Protein content of whole brain from healthy Lewis rats (1 to 233 of 3502)

Whole brains were taken from adult Lewis rats. This inbred strain is the healthy background of the Lewis polycystic kidney (LPK) rat, a model of nephronophthisis. The tissue was separated on gels, digested with trypsin and quantified by label-free mass spectrometry.

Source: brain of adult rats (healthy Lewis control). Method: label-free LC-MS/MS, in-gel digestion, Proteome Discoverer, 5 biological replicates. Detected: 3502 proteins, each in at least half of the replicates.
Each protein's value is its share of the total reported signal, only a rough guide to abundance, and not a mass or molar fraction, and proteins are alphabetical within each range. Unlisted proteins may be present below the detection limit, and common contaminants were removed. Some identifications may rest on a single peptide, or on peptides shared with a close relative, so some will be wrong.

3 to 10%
- Plp1

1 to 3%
- Atp5f1a
- Cnp
- EDL84889.1 (ATP synthase, H+ transporting, mitochondrial F1 complex, beta polypeptide, isoform CRA_a)
- Mdh2
- XP_006230272.1 (fructose-bisphosphate aldolase A isoform X1)
- XP_006247169.1 (clathrin heavy chain 1 isoform X1)
- XP_006252159.1 (dihydropyrimidinase-related protein 2 isoform X1)
- Ywhaz

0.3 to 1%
- AAH58148.1 (Unknown (protein for IMAGE:6890907), partial)
- AAH60533.1 (solute carrier family 25 (mitochondrial carrier)
- Aco2
- Atp1a1
- Atp1a2
- Atp1b1
- Atp5pb
- CAA49670.1
- Dync1h1
- Echs1
- EDL84868.1 (rCG42519, isoform CRA_a)
- EDL92985.1 (hexokinase 1, isoform CRA_f)
- EDM06288.1 (N-ethylmaleimide sensitive fusion protein, isoform CRA_b)
- EDM10744.1 (ATP synthase, H+ transporting, mitochondrial F1 complex, O subunit, isoform CRA_c)
- Eno1
- Eno2
- Gapdh
- Gfap
- Glud1
- Glul
- Got1
- Got2
- Hsp90aa1
- Hspd1
- Ldhb
- Nefl
- Nefm
- NP_062040.2 (Spectrin beta chain, non-erythrocytic 2)
- NP_446277.1 (ATP synthase subunit gamma, mitochondrial)
- NP_620800.2 (phosphate carrier protein, mitochondrial isoform 2 precursor)
- Pebp1
- Pgk1
- Ppia
- Stx1b
- Stxbp1
- Syn1
- Tuba1c
- Uchl1
- XP_003750702.2 (triosephosphate isomerase)
- XP_008768680.1 (spectrin beta chain, non-erythrocytic 1 isoform X1)
- XP_008772194.2 (uncharacterized protein LOC102551184)
- XP_017451786.1 (microtubule-associated protein 2 isoform X6)
- Ywhab
- Ywhae
- Ywhag
- Ywhah
- Ywhaq

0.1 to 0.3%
- A1m
- AAI28704.1 (PGM1 protein, partial)
- Abat
- Ap2b1
- Arhgdia
- Atp2a2
- Atp2b2
- Atp5pd
- Atp6v1b2
- Bcan
- Ca2
- Calb1
- Calb2
- Cand1
- Cend1
- Cfl1
- Cldn11
- Cntn1
- Cox4i1
- Dbi
- Ddost
- Ddt
- Dlat
- Dld
- Dnajc5
- Dnm1
- EDL78721.1 (vimentin, isoform CRA_b)
- EDL91132.1 (dynactin 1, isoform CRA_a)
- EDL93224.1 (adenylate kinase 1, isoform CRA_c)
- EDL95540.1 (isocitrate dehydrogenase 3 (NAD+) alpha, isoform CRA_a)
- EDL97176.1 (rCG60731, isoform CRA_a)
- EDL99930.1 (quinoid dihydropteridine reductase, isoform CRA_a)
- EDM02027.1 (ATPase, H+ transporting, V1 subunit E isoform 1, isoform CRA_a)
- EDM02157.1 (Synapsin II, isoform CRA_a)
- EDM05029.1 (solute carrier family 25 (mitochondrial carrier)
- EDM09448.1 (tenascin R, isoform CRA_b)
- EDM18414.1 (rCG39515, isoform CRA_a)
- Eef2
- Fasn
- Gnb1
- Gpd2
- Gpi
- Gpm6a
- Gsto1
- Hspa4
- Hspa5
- Hspe1
- Idh3B
- Impdh2
- Lonp1
- Mog
- Ncdn
- Ndrg2
- Ndufs1
- NP_001000173.1 (olfactory receptor Olr167)
- NP_001012756.1 (creatine kinase U-type, mitochondrial precursor)
- NP_001094183.1 (Rap1 GTPase-activating protein 1)
- NP_001099367.2 (T-complex protein 1 subunit theta)
- NP_001100915.1 (Heat shock 70 kDa protein 12A)
- NP_001101788.1 (V-type proton ATPase catalytic subunit A)
- NP_001101857.2 (Succinyl-CoA ligase)
- NP_001107212.1 (septin-7 isoform b)
- NP_001121156.1 (Cytochrome c oxidase subunit NDUFA4)
- NP_036770.1 (Glycogen phosphorylase, muscle form)
- NP_077070.2 (annexin A6)
- NP_536320.1 (puromycin-sensitive aminopeptidase precursor)
- NP_543158.1 (Tubulin beta-4A chain)
- Pacsin1
- Park7
- Pde4d
- Pdhb
- Pdia3
- Pfkp
- Pgam1
- Ppp3ca
- Prdx1
- Prdx2
- Prdx5
- Prdx6
- Pygb
- Q6AXP4 (Uncharacterized protein C2orf81 homolog)
- Rab3a
- Rps27a
- Sdha
- Slc12a5
- Slc1a3
- Slc25a5
- Sncb
- Sod2
- Sv2a
- Synj1
- Syp
- Syt2
- Tagln3
- Tppp
- Tst
- Tuba4a
- Tubb2a
- Tubb3
- Tubb5
- Uba1
- Ube2n
- Uqcrc1
- Uqcrc2
- Uqcrfs1
- Vcp
- Vdac1
- XP_006228737.1 (NAD-dependent protein deacetylase sirtuin-2 isoform X4)
- XP_006229126.1 (AP-2 complex subunit alpha-1 isoform X1)
- XP_006229294.1 (L-lactate dehydrogenase A chain isoform X1)
- XP_006230751.2 (pyruvate carboxylase, mitochondrial isoform X1)
- XP_006240907.1 (ATP synthase subunit delta, mitochondrial isoform X1)
- XP_006243252.1 (pyruvate kinase PKM isoform X2)
- XP_006243553.1 (clathrin coat assembly protein AP180 isoform X1)
- XP_006246642.1 (sodium/potassium-transporting ATPase subunit beta-2 isoform X1)
- XP_006246883.1 (myosin-10 isoform X2)
- XP_006247049.1 (26S proteasome non-ATPase regulatory subunit 11 isoform X1)
- XP_006252723.1 (transketolase isoform X1)
- XP_006255059.1 (myelin basic protein isoform X2)
- XP_008761399.2 (inositol 1,4,5-trisphosphate receptor type 1 isoform X11)
- XP_008763575.2 (synaptotagmin-1 isoform X2)
- XP_008764581.1 (dmX-like protein 2 isoform X3)
- XP_008767208.1 (ras-related C3 botulinum toxin substrate 1 isoform X1)
- XP_008773742.1 (LOW QUALITY PROTEIN: calcium-binding mitochondrial carrier protein Aralar1 isoform X2)
- XP_017446906.1 (LOW QUALITY PROTEIN: ankyrin-2 isoform X1)
- XP_017449155.1 (F-box only protein 2 isoform X1)
- XP_017450571.1 (plectin isoform X1)

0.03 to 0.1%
- AAA40756.1
- Atad3a
- Atp5mg
- Bin1
- Calr
- Camk2a
- Canx
- Coro1a
- Dpysl4
- EDL79488.1 (NADH dehydrogenase (ubiquinone) Fe-S protein 3 (predicted), isoform CRA_b)
- EDL82329.1 (RAP1, GTP-GDP dissociation stimulator 1 (predicted), isoform CRA_a)
- EDL89691.1 (rCG42612, isoform CRA_b)
- EDL91303.1 (RAB7, member RAS oncogene family, isoform CRA_b)
- Eef1a1
- Gap43
- Gdi2
- Gls
- Gpd1
- Gstm5
- Hint1
- Hsp90b1
- Hspa9
- Marcks
- Ndufa9
- NP_001002016.2 (Prelamin-A/C)
- NP_001006973.1 (NADH dehydrogenase [ubiquinone] flavoprotein 1, mitochondrial)
- NP_001100089.1 (Ubiquitin carboxyl-terminal hydrolase 5)
- NP_001178895.1 (Beta-soluble NSF attachment protein)
- NP_001264123.1 (Cytochrome c-1)
- NP_062156.2 (4F2 cell-surface antigen heavy chain isoform 1)
- Pdha1
- Phb1
- Phb2
- Rab11b
- Rida
- Slc6a11
- Snca
- Stip1
- Stx1a
- Tufm
- Vdac2
- Wdr1
- XP_006232330.1 (annexin A5 isoform X1)
- XP_006232359.1 (heat shock 70 kDa protein 4L isoform X1)
- XP_006237863.1 (V-type proton ATPase subunit H isoform X1)
- XP_006246009.2 (synaptogyrin-3 isoform X1)
- XP_006256913.1 (neuronal membrane glycoprotein M6-b isoform X3)
- XP_008761203.1 (MICOS complex subunit MIC60 isoform X5)
- XP_008771579.1 (LOW QUALITY PROTEIN: bromodomain and WD repeat-containing protein 3 isoform X1)
- XP_017450106.1 (oxidation resistance protein 1 isoform X1)

The myelin proteins proteolipid protein (Plp1) and CNPase rank at the top, followed by glycolytic enzymes, mitochondrial ATP synthase subunits and neurofilament chains, as expected for a myelin-rich whole brain. Astrocyte markers such as GFAP and glutamine synthetase are also among the abundant proteins.